## FAS1 domain-containing protein (NCU00695), Neurospora crassa [Q7SHV9]

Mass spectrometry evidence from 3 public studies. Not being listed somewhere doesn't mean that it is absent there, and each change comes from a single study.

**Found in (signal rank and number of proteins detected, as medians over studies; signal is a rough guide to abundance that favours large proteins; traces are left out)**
conidia: rank 300 of 3600 (1 study)
mycelium: rank 570 of 3600 (1 study)
cultured cells: rank 1600 of 3200 (2 studies, 1300 to 1900)